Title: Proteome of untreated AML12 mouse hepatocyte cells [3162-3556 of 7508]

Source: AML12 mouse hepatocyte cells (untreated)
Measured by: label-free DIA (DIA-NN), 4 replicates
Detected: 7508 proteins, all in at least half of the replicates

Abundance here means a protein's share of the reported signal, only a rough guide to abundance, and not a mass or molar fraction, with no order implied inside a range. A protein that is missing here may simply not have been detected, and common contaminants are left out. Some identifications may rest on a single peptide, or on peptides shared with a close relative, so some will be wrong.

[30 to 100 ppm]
Abca3 (Phospholipid-transporting ATPase ABCA3) [Q8R420]
Abca7 (ATP-binding cassette sub-family A member 7) [Q91V24]
Abi2/Abi1 (Abl interactor 2) [P62484]
Acot2 (Acyl-coenzyme A thioesterase 2, mitochondrial) [Q9QYR9]
Adpgk (ADP-dependent glucokinase) [Q8VDL4]
Adss1/Adss2 (Adenylosuccinate synthetase isozyme 1) [P28650]
Agpat1 (1-acyl-sn-glycerol-3-phosphate acyltransferase alpha) [O35083]
Agpat4 (1-acyl-sn-glycerol-3-phosphate acyltransferase delta) [Q8K4X7]
Anapc1 (Anaphase-promoting complex subunit 1) [P53995]
Aph1a (Gamma-secretase subunit APH-1A) [Q8BVF7]
Arfip2 (Arfaptin-2) [Q8K221]
Armc1 (Armadillo repeat-containing protein 1) [Q9D7A8]
Armc6 (Armadillo repeat-containing protein 6) [Q8BNU0]
Armt1 (Damage-control phosphatase ARMT1) [A6H630]
Ascc1 (Activating signal cointegrator 1 complex subunit 1) [Q9D8Z1]
Ash2l (Set1/Ash2 histone methyltransferase complex subunit ASH2) [Q91X20]
Atad2 (ATPase family AAA domain-containing protein 2) [Q8CDM1]
Atg4b (Cysteine protease ATG4B) [Q8BGE6]
Auh (Methylglutaconyl-CoA hydratase, mitochondrial) [Q9JLZ3]
Aurkb (Aurora kinase B) [O70126]
Babam1 (BRISC and BRCA1-A complex member 1) [Q3UI43]
Bag1 (BAG family molecular chaperone regulator 1) [Q60739]
Baz1a (Bromodomain adjacent to zinc finger domain protein 1A) [O88379]
Bckdk (Branched-chain alpha-ketoacid dehydrogenase kinase) [O55028]
Bnip1 (Vesicle transport protein SEC20) [Q6QD59]
Bud23 (18S rRNA (guanine-N(7))-methyltransferase) [Q9CY21]
Bud31 (Protein BUD31 homolog) [Q6PGH1]
C1galt1 (Glycoprotein-N-acetylgalactosamine 3-beta-galactosyltransferase 1) [Q9JJ06]
Camk1d/Camk1 (Calcium/calmodulin-dependent protein kinase type 1D) [Q8BW96]
Capg (Macrophage-capping protein) [P24452]
Card19 (Caspase recruitment domain-containing protein 19) [Q9D1I2]
Cbs (Cystathionine beta-synthase) [Q91WT9]
Cc2d1a (Coiled-coil and C2 domain-containing protein 1A) [Q8K1A6]
Cc2d1b (Coiled-coil and C2 domain-containing protein 1B) [Q8BRN9]
Ccdc86 (Coiled-coil domain-containing protein 86) [Q9JJ89]
Ccdc91 (Coiled-coil domain-containing protein 91) [Q9D8L5]
Ccnb1 (G2/mitotic-specific cyclin-B1) [P24860]
Ccnk (Cyclin-K) [O88874]
Cd47 (Leukocyte surface antigen CD47) [Q61735]
Cdc23 (Cell division cycle protein 23 homolog) [Q8BGZ4]
Cdc42bpb (Serine/threonine-protein kinase MRCK beta) [Q7TT50]
Cdk16/Cdk18/Cdk17 (Cyclin-dependent kinase 16) [Q04735]
Cdk7 (Cyclin-dependent kinase 7) [Q03147]
Cdkn2aip (CDKN2A-interacting protein) [Q8BI72]
Cemip2 (Cell surface hyaluronidase) [Q5FWI3]
Cep128 (Centrosomal protein of 128 kDa) [Q8BI22]
Cep170 (Centrosomal protein of 170 kDa) [Q6A065]
Cfap20 (Cilia- and flagella-associated protein 20) [Q8BTU1]
Cherp (Calcium homeostasis endoplasmic reticulum protein) [Q8CGZ0]
Chlsn (Cholesin) [Q9CXL3]
Chuk (Inhibitor of nuclear factor kappa-B kinase subunit alpha) [Q60680]
Churc1 (Protein Churchill) [Q6DG52]
Ciao2a (Cytosolic iron-sulfur assembly component 2A) [Q9DCL2]
Ciao2b (Cytosolic iron-sulfur assembly component 2B) [Q9D187]
Cirbp (Cold-inducible RNA-binding protein) [P60824]
Cnot3 (CCR4-NOT transcription complex subunit 3) [Q8K0V4]
Cnot9 (CCR4-NOT transcription complex subunit 9) [Q9JKY0]
Cnpy3 (Protein canopy homolog 3) [Q9DAU1]
Cog2 (Conserved oligomeric Golgi complex subunit 2) [Q921L5]
Cog7 (Conserved oligomeric Golgi complex subunit 7) [Q3UM29]
Commd1 (COMM domain-containing protein 1) [Q8K4M5]
Commd7 (COMM domain-containing protein 7) [Q8BG94]
Coq7 (NADPH-dependent 3-demethoxyubiquinone 3-hydroxylase, mitochondrial) [P97478]
Cpe (Carboxypeptidase E) [Q00493]
Crat (Carnitine O-acetyltransferase) [P47934]
Creg1 (Protein CREG1) [O88668]
Ctdp1 (RNA polymerase II subunit A C-terminal domain phosphatase) [Q7TSG2]
Custos (Protein CUSTOS) [Q3UY34]
Cybc1 (Cytochrome b-245 chaperone 1) [Q3TYS2]
D2hgdh (D-2-hydroxyglutarate dehydrogenase, mitochondrial) [Q8CIM3]
Dda1 (DET1- and DDB1-associated protein 1) [Q9D9Z5]
Ddx41 (Probable ATP-dependent RNA helicase DDX41) [Q91VN6]
Ddx50 (ATP-dependent RNA helicase DDX50) [Q99MJ9]
Dhrs13 (Dehydrogenase/reductase SDR family member 13) [Q5SS80]
Dhrs7 (Dehydrogenase/reductase SDR family member 7) [Q9CXR1]
Diablo (Diablo IAP-binding mitochondrial protein) [Q9JIQ3]
Dimt1 (Dimethyladenosine transferase) [Q9D0D4]
Dlgap1 (Disks large-associated protein 1) [Q9D415]
Dnm3 (Dynamin-3) [Q8BZ98]
Dock7 (Dedicator of cytokinesis protein 7) [Q8R1A4]
Dohh (Deoxyhypusine hydroxylase) [Q99LN9]
Dst (Dystonin) [Q91ZU6]
Echdc2 (Enoyl-CoA hydratase domain-containing protein 2, mitochondrial) [Q3TLP5]
Eci3/Eci2 (Enoyl-CoA delta isomerase 3, peroxisomal) [Q78JN3]
Ecsit (Evolutionarily conserved signaling intermediate in Toll pathway, mitochondrial) [Q9QZH6]
Eif2b2 (Translation initiation factor eIF2B subunit beta) [Q99LD9]
Eml3 (Echinoderm microtubule-associated protein-like 3) [Q8VC03]
Eno2 (Gamma-enolase) [P17183]
Eogt (EGF domain-specific O-linked N-acetylglucosamine transferase) [Q8BYW9]
Epb41l5 (Band 4.1-like protein 5) [Q8BGS1]
Eps15 (Epidermal growth factor receptor substrate 15) [P42567]
Eral1 (GTPase Era, mitochondrial) [Q9CZU4]
Exoc6 (Exocyst complex component 6) [Q8R313]
Exosc10 (Exosome complex component 10) [P56960]
Exosc5 (Exosome complex component RRP46) [Q9CRA8]
Fahd2a (Oxaloacetate tautomerase Fahd2a, mitochondrial) [Q3TC72]
Faim (Fas apoptotic inhibitory molecule 1) [Q9WUD8]
Fam50a (Protein FAM50A) [Q9WV03]
Fblim1 (Filamin-binding LIM protein 1) [Q71FD7]
Fdx2 (Ferredoxin-2, mitochondrial) [Q9CPW2]
Fermt2 (Fermitin family homolog 2) [Q8CIB5]
Fitm2 (Acyl-coenzyme A diphosphatase FITM2) [P59266]
Fmnl3 (Formin-like protein 3) [Q6ZPF4]
Fnta (Protein farnesyltransferase/geranylgeranyltransferase type-1 subunit alpha) [Q61239]
Fxn (Frataxin, mitochondrial) [O35943]
Fyttd1 (UAP56-interacting factor) [Q91Z49]
Gale (UDP-glucose 4-epimerase) [Q8R059]
Galm (Galactose mutarotase) [Q8K157]
Galnt1 (Polypeptide N-acetylgalactosaminyltransferase 1) [O08912]
Gatad2b (Transcriptional repressor p66-beta) [Q8VHR5]
Gch1 (GTP cyclohydrolase 1) [Q05915]
Git1 (ARF GTPase-activating protein GIT1) [Q68FF6]
Gne (Bifunctional UDP-N-acetylglucosamine 2-epimerase/N-acetylmannosamine kinase) [Q91WG8]
Golga1 (Golgin subfamily A member 1) [Q9CW79]
Grin2b (Glutamate receptor ionotropic, NMDA 2B) [Q01097]
Gstk1 (Glutathione S-transferase kappa 1) [Q9DCM2]
Gstt1 (Glutathione S-transferase theta-1) [Q64471]
Gtf3c1 (General transcription factor 3C polypeptide 1) [Q8K284]
H2-D1/H2-Q10/H2-K1 (H-2 class I histocompatibility antigen, alpha chain) [P01895]
H2bc26 (Histone H2B type 3-B) [Q8CGP0]
Hars2 (Histidine--tRNA ligase, mitochondrial) [Q99KK9]
Hddc2 (5'-deoxynucleotidase HDDC2) [Q3SXD3]
Heatr5b (HEAT repeat-containing protein 5B) [Q8C547]
Hgsnat (Heparan-alpha-glucosaminide N-acetyltransferase) [Q3UDW8]
Hibch (3-hydroxyisobutyryl-CoA hydrolase, mitochondrial) [Q8QZS1]
Hikeshi (Protein Hikeshi) [Q9DD02]
Hkdc1 (Hexokinase HKDC1) [Q91W97]
Hmbs (Porphobilinogen deaminase) [P22907]
Hmgn5 (High mobility group nucleosome-binding domain-containing protein 5) [Q9JL35]
Hmmr (Hyaluronan mediated motility receptor) [Q00547]
Hnf4a (Hepatocyte nuclear factor 4-alpha) [P49698]
Hook3 (Protein Hook homolog 3) [Q8BUK6]
Hsdl1 (Inactive hydroxysteroid dehydrogenase-like protein 1) [Q8BTX9]
Icam1 (Intercellular adhesion molecule 1) [P13597]
Ifi204 (Interferon-activable protein 204) [P0DOV2]
Ifngr1 (Interferon gamma receptor 1) [P15261]
Inpp5f (Phosphatidylinositide phosphatase SAC2) [Q8CDA1]
Inppl1 (Phosphatidylinositol 3,4,5-trisphosphate 5-phosphatase 2) [Q6P549]
Ints1 (Integrator complex subunit 1) [Q6P4S8]
Ints11 (Integrator complex subunit 11) [Q9CWS4]
Ints3 (Integrator complex subunit 3) [Q7TPD0]
Ints9 (Integrator complex subunit 9) [Q8K114]
Ipo8 (Importin-8) [Q7TMY7]
Itsn2 (Intersectin-2) [Q9Z0R6]
Kcmf1 (E3 ubiquitin-protein ligase KCMF1) [Q80UY2]
Keap1 (Kelch-like ECH-associated protein 1) [Q9Z2X8]
Kif20a (Kinesin-like protein KIF20A) [P97329]
Kif20b (Kinesin-like protein KIF20B) [Q80WE4]
Kif22 (Kinesin-like protein KIF22) [Q3V300]
Kif3a (Kinesin-like protein KIF3A) [P28741]
Kif5a/Kif5b (Kinesin heavy chain isoform 5A) [P33175]
Klf13 (Krueppel-like factor 13) [Q9JJZ6]
Kpna1 (Importin subunit alpha-5) [Q60960]
Lamb3 (Laminin subunit beta-3) [Q61087]
Lamtor2 (Ragulator complex protein LAMTOR2) [Q9JHS3]
Lars2 (Probable leucine--tRNA ligase, mitochondrial) [Q8VDC0]
Ldah (Lipid droplet-associated hydrolase) [Q8BVA5]
Ldhd (Probable D-lactate dehydrogenase, mitochondrial) [Q7TNG8]
Lgals8 (Galectin-8) [Q9JL15]
Llgl2 (LLGL scribble cell polarity complex component 2) [Q3TJ91]
Llph (Protein LLP homolog) [Q9D945]
Lmcd1 (LIM and cysteine-rich domains protein 1) [Q8VEE1]
Ltn1 (E3 ubiquitin-protein ligase listerin) [Q6A009]
Lypla2 (Acyl-protein thioesterase 2) [Q9WTL7]
Manba (Beta-mannosidase) [Q8K2I4]
Map2k6 (Dual specificity mitogen-activated protein kinase kinase 6) [P70236]
Mapk10/Mapk8/Mapk9 (Mitogen-activated protein kinase 10) [Q61831]
Met (Hepatocyte growth factor receptor) [P16056]
Mettl1 (tRNA (guanine-N(7)-)-methyltransferase) [Q9Z120]
Mettl16 (RNA N(6)-adenosine-methyltransferase METTL16) [Q9CQG2]
Mia3 (Transport and Golgi organization protein 1 homolog) [Q8BI84]
Micos13 (MICOS complex subunit MIC13) [Q8R404]
Micu1 (Calcium uptake protein 1, mitochondrial) [Q8VCX5]
Mien1 (Migration and invasion enhancer 1) [Q9CQ86]
Mlkl (Mixed lineage kinase domain-like protein) [Q9D2Y4]
Mnat1 (CDK-activating kinase assembly factor MAT1) [P51949]
Mob2 (MOB kinase activator 2) [Q8VI63]
Mon2 (Protein MON2 homolog) [Q80TL7]
Morf4l1 (Mortality factor 4-like protein 1) [P60762]
Mpzl2 (Myelin protein zero-like protein 2) [O70255]
Mrpl13 (Large ribosomal subunit protein uL13m) [Q9D1P0]
Mrpl3 (Large ribosomal subunit protein uL3m) [Q99N95]
Mrps17 (Small ribosomal subunit protein uS17m) [Q9CQE3]
Mrps2 (Small ribosomal subunit protein uS2m) [Q924T2]
Mrps31 (Small ribosomal subunit protein mS31) [Q61733]
Mrps33 (Small ribosomal subunit protein mS33) [Q9D2R8]
Mvk (Mevalonate kinase) [Q9R008]
Myo9b (Unconventional myosin-IXb) [Q9QY06]
Nacc1 (Nucleus accumbens-associated protein 1) [Q7TSZ8]
Napg (Gamma-soluble NSF attachment protein) [Q9CWZ7]
Ndufa3 (NADH dehydrogenase [ubiquinone] 1 alpha subcomplex subunit 3) [Q9CQ91]
Nelfcd (Negative elongation factor D) [Q922L6]
Nfyc (Nuclear transcription factor Y subunit gamma) [P70353]
Nipsnap3b (Protein NipSnap homolog 3B) [Q9CQE1]
Nisch (Nischarin) [Q80TM9]
Nkrf (NF-kappa-B-repressing factor) [Q8BY02]
Nmd3 (60S ribosomal export protein NMD3) [Q99L48]
Nop14 (Nucleolar protein 14) [Q8R3N1]
Nop9 (Nucleolar protein 9) [Q8BMC4]
Npepl1 (Probable aminopeptidase NPEPL1) [Q6NSR8]
Nrf1 (Nuclear respiratory factor 1) [Q9WU00]
Nrm (Nurim) [Q8VC65]
Nsmce1 (Non-structural maintenance of chromosomes element 1 homolog) [Q9D720]
Nudt9 (ADP-ribose pyrophosphatase, mitochondrial) [Q8BVU5]
Nup188 (Nucleoporin NUP188) [Q6ZQH8]
Nup37 (Nucleoporin Nup37) [Q9CWU9]
Osgep (tRNA N6-adenosine threonylcarbamoyltransferase) [Q8BWU5]
Oxnad1 (Oxidoreductase NAD-binding domain-containing protein 1) [Q8VE38]
P4ha1 (Prolyl 4-hydroxylase subunit alpha-1) [Q60715]
Pacsin1/Pacsin2 (Protein kinase C and casein kinase substrate in neurons protein 1) [Q61644]
Pacsin3 (Protein kinase C and casein kinase II substrate protein 3) [Q99JB8]
Pafah2 (Platelet-activating factor acetylhydrolase 2, cytoplasmic) [Q8VDG7]
Pakap (PALM2-AKAP2 fusion protein) [O54931]
Paox (Peroxisomal N(1)-acetyl-spermine/spermidine oxidase) [Q8C0L6]
Patl1 (Protein PAT1 homolog 1) [Q3TC46]
Pawr (PRKC apoptosis WT1 regulator protein) [Q925B0]
Pcid2 (PCI domain-containing protein 2) [Q8BFV2]
Pcm1 (Pericentriolar material 1 protein) [Q9R0L6]
Pdrg1 (p53 and DNA damage-regulated protein 1) [P59048]
Pex5 (Peroxisomal targeting signal 1 receptor) [O09012]
Pgs1 (CDP-diacylglycerol--glycerol-3-phosphate 3-phosphatidyltransferase, mitochondrial) [Q8BHF7]
Phactr4 (Phosphatase and actin regulator 4) [Q501J7]
Phax (Phosphorylated adapter RNA export protein) [Q9JJT9]
Phf14 (PHD finger protein 14) [Q9D4H9]
Pi4k2a (Phosphatidylinositol 4-kinase type 2-alpha) [Q2TBE6]
Pigk (GPI-anchor transamidase) [Q9CXY9]
Plcg1 (1-phosphatidylinositol 4,5-bisphosphate phosphodiesterase gamma-1) [Q62077]
Plscr3 (Phospholipid scramblase 3) [Q9JIZ9]
Pmvk (Phosphomevalonate kinase) [Q9D1G2]
Polr3d (DNA-directed RNA polymerase III subunit RPC4) [Q91WD1]
Ppef2 (Serine/threonine-protein phosphatase with EF-hands 2) [O35385]
Ppfia2 (Liprin-alpha-2) [Q8BSS9]
Ppil4 (Peptidyl-prolyl cis-trans isomerase-like 4) [Q9CXG3]
Ppp1r21 (Protein phosphatase 1 regulatory subunit 21) [Q3TDD9]
Ppp6c (Serine/threonine-protein phosphatase 6 catalytic subunit) [Q9CQR6]
Ppwd1 (Peptidylprolyl isomerase domain and WD repeat-containing protein 1) [Q8CEC6]
Prkacb (cAMP-dependent protein kinase catalytic subunit beta) [P68181]
Prp4k (Serine/threonine-protein kinase PRP4 homolog) [Q61136]
Prpf39 (Pre-mRNA-processing factor 39) [Q8K2Z2]
Prrc2a (Protein PRRC2A) [Q7TSC1]
Psme4 (Proteasome activator complex subunit 4) [Q5SSW2]
Ptbp2 (Polypyrimidine tract-binding protein 2) [Q91Z31]
Ptgfrn (Prostaglandin F2 receptor negative regulator) [Q9WV91]
Ptgr3 (Prostaglandin reductase-3) [Q8BGC4]
Ptgs1/Ptgs2 (Prostaglandin G/H synthase 1) [P22437]
Ptpn12 (Tyrosine-protein phosphatase non-receptor type 12) [P35831]
Ptpra (Receptor-type tyrosine-protein phosphatase alpha) [P18052]
Ptrh1 (Probable peptidyl-tRNA hydrolase) [Q8BW00]
Pwp1 (Periodic tryptophan protein 1 homolog) [Q99LL5]
Pxk (PX domain-containing protein kinase-like protein) [Q8BX57]
Pxn (Paxillin) [Q8VI36]
Pygl (Glycogen phosphorylase, liver form) [Q9ET01]
Q9CRC3 (UPF0235 protein C15orf40 homolog)
Qrich1 (Transcriptional regulator QRICH1) [Q3UA37]
Rab3gap2 (Rab3 GTPase-activating protein non-catalytic subunit) [Q8BMG7]
Rab4b (Ras-related protein Rab-4B) [Q91ZR1]
Rabep2 (Rab GTPase-binding effector protein 2) [Q91WG2]
Rabgap1 (Rab GTPase-activating protein 1) [A2AWA9]
Rad18 (E3 ubiquitin-protein ligase RAD18) [Q9QXK2]
Ralbp1 (RalA-binding protein 1) [Q62172]
Ralgapa2 (Ral GTPase-activating protein subunit alpha-2) [A3KGS3]
Rbbp5 (Retinoblastoma-binding protein 5) [Q8BX09]
Rbm26 (RNA-binding protein 26) [Q6NZN0]
Rbm4/Rbm4b (RNA-binding protein 4) [Q8C7Q4]
Rbms2 (RNA-binding motif, single-stranded-interacting protein 2) [Q8VC70]
Rcn2 (Reticulocalbin-2) [Q8BP92]
Rdh10 (Retinol dehydrogenase 10) [Q8VCH7]
Retreg3 (Reticulophagy regulator 3) [Q9CQV4]
Rnf126 (E3 ubiquitin-protein ligase RNF126) [Q91YL2]
Rpp38 (Ribonuclease P protein subunit p38) [Q80UU2]
Rps6kb2 (Ribosomal protein S6 kinase beta-2) [Q9Z1M4]
Rsl24d1 (Probable ribosome biogenesis protein RLP24) [Q99L28]
Rsu1 (Ras suppressor protein 1) [Q01730]
Rtkn (Rhotekin) [Q8C6B2]
Rusf1 (RUS family member 1) [Q91W34]
S100a13 (Protein S100-A13) [P97352]
Saal1 (Protein SAAL1) [Q9D2C2]
Sap30bp (SAP30-binding protein) [Q02614]
Sclt1 (Sodium channel and clathrin linker 1) [G5E861]
Senp3 (Sentrin-specific protease 3) [Q9EP97]
Sepsecs (O-phosphoseryl-tRNA(Sec) selenium transferase) [Q6P6M7]
Septin10 (Septin-10) [Q8C650]
Setd3 (Actin-histidine N-methyltransferase) [Q91WC0]
Sh3pxd2a (SH3 and PX domain-containing protein 2A) [O89032]
Sin3a (Paired amphipathic helix protein Sin3a) [Q60520]
Sin3b (Paired amphipathic helix protein Sin3b) [Q62141]
Skt (Sickle tail protein) [A2AQ25]
Slc12a4 (Solute carrier family 12 member 4) [Q9JIS8]
Slc35b2 (Adenosine 3'-phospho 5'-phosphosulfate transporter 1) [Q91ZN5]
Slc35f6 (Solute carrier family 35 member F6) [Q8VE96]
Slco3a1 (Solute carrier organic anion transporter family member 3A1) [Q8R3L5]
Sltm (SAFB-like transcription modulator) [Q8CH25]
Smad4 (Mothers against decapentaplegic homolog 4) [P97471]
Smdt1 (Essential MCU regulator, mitochondrial) [Q9DB10]
Smpd2 (Sphingomyelin phosphodiesterase 2) [O70572]
Spg7 (Mitochondrial inner membrane m-AAA protease component paraplegin) [Q3ULF4]
Srgap2 (SLIT-ROBO Rho GTPase-activating protein 2) [Q91Z67]
Srsf4 (Serine/arginine-rich splicing factor 4) [Q8VE97]
Ssna1 (Microtubule nucleation factor SSNA1) [Q9JJ94]
Ssu72 (RNA polymerase II subunit A C-terminal domain phosphatase SSU72) [Q9CY97]
Stag1 (Cohesin subunit SA-1) [Q9D3E6]
Stam2 (Signal transducing adapter molecule 2) [O88811]
Stambp (STAM-binding protein) [Q9CQ26]
Stat3 (Signal transducer and activator of transcription 3) [P42227]
Steap2 (Metalloreductase STEAP2) [Q8BWB6]
Steep1 (STING ER exit protein) [Q8VDP2]
Stk38 (Serine/threonine-protein kinase 38) [Q91VJ4]
Strip1 (Striatin-interacting protein 1) [Q8C079]
Stx5 (Syntaxin-5) [Q8K1E0]
Stxbp1 (Syntaxin-binding protein 1) [O08599]
Stxbp3 (Syntaxin-binding protein 3) [Q60770]
Sult2b1 (Sulfotransferase 2B1) [O35400]
Sumf2 (Inactive C-alpha-formylglycine-generating enzyme 2) [Q8BPG6]
Sumo3 (Small ubiquitin-related modifier 3) [Q9Z172]
Sun2 (SUN domain-containing protein 2) [Q8BJS4]
Supv3l1 (ATP-dependent RNA helicase SUPV3L1, mitochondrial) [Q80YD1]
Surf6 (Surfeit locus protein 6) [P70279]
Swap70 (Switch-associated protein 70) [Q6A028]
Syap1 (Synapse-associated protein 1) [Q9D5V6]
Syk (Tyrosine-protein kinase SYK) [P48025]
Tacc3 (Transforming acidic coiled-coil-containing protein 3) [Q9JJ11]
Tbc1d9b (TBC1 domain family member 9B) [Q5SVR0]
Tbce (Tubulin-specific chaperone E) [Q8CIV8]
Timeless (Protein timeless homolog) [Q9R1X4]
Timm10 (Mitochondrial import inner membrane translocase subunit Tim10) [P62073]
Timm22 (Mitochondrial import inner membrane translocase subunit Tim22) [Q9CQ85]
Tmem205 (Transmembrane protein 205) [Q91XE8]
Tmem223 (Transmembrane protein 223) [Q9CQE2]
Tmem63b (Mechanosensitive cation channel TMEM63B) [Q3TWI9]
Tmem70 (Transmembrane protein 70, mitochondrial) [Q921N7]
Tmem97 (Sigma intracellular receptor 2) [Q8VD00]
Tmtc3 (Protein O-mannosyl-transferase TMTC3) [Q8BRH0]
Tmx4 (Thioredoxin-related transmembrane protein 4) [Q8C0L0]
Tomm7 (Mitochondrial import receptor subunit TOM7 homolog) [Q9D173]
Tonsl (Tonsoku-like protein) [Q6NZL6]
Tp53rkb (EKC/KEOPS complex subunit Tp53rkb) [Q99PW4]
Tpd52l1 (Tumor protein D53) [O54818]
Tpp1 (Tripeptidyl-peptidase 1) [O89023]
Trappc1 (Trafficking protein particle complex subunit 1) [Q5NCF2]
Trappc4 (Trafficking protein particle complex subunit 4) [Q9ES56]
Trmt10c (tRNA methyltransferase 10 homolog C) [Q3UFY8]
Trps1 (Zinc finger transcription factor Trps1) [Q925H1]
Tuba1a (Tubulin alpha-1A chain) [P68369]
Tubgcp4 (Gamma-tubulin complex component 4) [Q9D4F8]
Tut1 (Speckle targeted PIP5K1A-regulated poly(A) polymerase) [Q8R3F9]
Txlna (Alpha-taxilin) [Q6PAM1]
Txn2 (Thioredoxin, mitochondrial) [P97493]
Ube2g2 (Ubiquitin-conjugating enzyme E2 G2) [P60605]
Ube3c (Ubiquitin-protein ligase E3C) [Q80U95]
Ubl3 (Ubiquitin-like protein 3) [Q9Z2M6]
Ubr5 (E3 ubiquitin-protein ligase UBR5) [Q80TP3]
Ufl1 (E3 UFM1-protein ligase 1) [Q8CCJ3]
Usp19 (Ubiquitin carboxyl-terminal hydrolase 19) [Q3UJD6]
Utp14a (U3 small nucleolar RNA-associated protein 14 homolog A) [Q640M1]
Utp6 (U3 small nucleolar RNA-associated protein 6 homolog) [Q8VCY6]
Uxt (Protein UXT) [Q9WTZ0]
Vkorc1l1 (Vitamin K epoxide reductase complex subunit 1-like protein 1) [Q6TEK5]
Vps13c (Intermembrane lipid transfer protein VPS13C) [Q8BX70]
Vps52 (Vacuolar protein sorting-associated protein 52 homolog) [Q8C754]
Vps53 (Vacuolar protein sorting-associated protein 53 homolog) [Q8CCB4]
Vsig1 (V-set and immunoglobulin domain-containing protein 1) [Q9D2J4]
Vwa3a (von Willebrand factor A domain-containing protein 3A) [Q3UVV9]
Wdhd1 (WD repeat and HMG-box DNA-binding protein 1) [P59328]
Wdr44 (WD repeat-containing protein 44) [Q6NVE8]
Wfikkn2 (WAP, Kazal, immunoglobulin, Kunitz and NTR domain-containing protein 2) [Q7TQN3]
Xpnpep3 (Xaa-Pro aminopeptidase 3) [B7ZMP1]
Yes1 (Tyrosine-protein kinase Yes) [Q04736]
Ythdf2 (YTH domain-containing family protein 2) [Q91YT7]
Zcchc8 (Zinc finger CCHC domain-containing protein 8) [Q9CYA6]
Zmiz1 (Zinc finger MIZ domain-containing protein 1) [Q6P1E1]
Znf326 (DBIRD complex subunit ZNF326) [O88291]
Znf622 (Cytoplasmic 60S subunit biogenesis factor ZNF622) [Q91VY9]
Zng1 (Zinc-regulated GTPase metalloprotein activator 1) [Q8VEH6]
Zw10 (Centromere/kinetochore protein zw10 homolog) [O54692]
Zwint (Outer kinetochore KNL1 complex subunit ZWINT) [Q9CQU5]

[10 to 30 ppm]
Ada (Adenosine deaminase) [P03958]
Cds2 (Phosphatidate cytidylyltransferase 2) [Q99L43]
Chchd6 (MICOS complex subunit Mic25) [Q91VN4]
Cog4 (Conserved oligomeric Golgi complex subunit 4) [Q8R1U1]
Creb1 (Cyclic AMP-responsive element-binding protein 1) [Q01147]
Dck (Deoxycytidine kinase) [P43346]
Dcun1d5 (DCN1-like protein 5) [Q9CXV9]
Gnl1 (Guanine nucleotide-binding protein-like 1) [P36916]
IntS13 (Integrator complex subunit 13) [Q8QZV7]
Isoc2a (Isochorismatase domain-containing protein 2A) [P85094]
Lztfl1 (Leucine zipper transcription factor-like protein 1) [Q9JHQ5]
Mfn1 (Mitofusin-1) [Q811U4]
Mrpl48 (Large ribosomal subunit protein mL48) [Q8JZS9]
Mtnd5 (NADH-ubiquinone oxidoreductase chain 5) [P03921]
Rbm27/Rbm26 (RNA-binding protein 27) [Q5SFM8]
Rbmx (RNA-binding motif protein, X chromosome) [Q9WV02]
Recql (ATP-dependent DNA helicase Q1) [Q9Z129]
Slc33a1 (Acetyl-coenzyme A transporter 1) [Q99J27]
Uckl1 (Uridine-cytidine kinase-like 1) [Q91YL3]
Vcpip1 (Deubiquitinating protein VCPIP1) [Q8CDG3]